## DNA-directed RNA polymerase I subunit rpa1 (rpa1), Schizosaccharomyces pombe

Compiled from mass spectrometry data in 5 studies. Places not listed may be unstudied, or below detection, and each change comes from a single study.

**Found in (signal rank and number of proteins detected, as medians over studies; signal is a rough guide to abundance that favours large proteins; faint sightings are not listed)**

• cultured cells [rank 570 of 2400 (4 studies, 300 to 980)]

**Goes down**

• thiamine (6 h, slp1 repression) vs 0 h — fission yeast p41-nmt1:slp1 cells grown in EMM — 1.6x (n=4)
• phosphate-free medium for 4 h vs before starvation — Schizosaccharomyces pombe whole-cell lysates — 1.6x
• phosphate-free medium for 8 h vs before starvation — Schizosaccharomyces pombe whole-cell lysates — 2.2x
• phosphate-free medium for 12 h vs before starvation — Schizosaccharomyces pombe whole-cell lysates — 2.5x
• phosphate-free medium for 24 h vs before starvation — Schizosaccharomyces pombe whole-cell lysates — 3x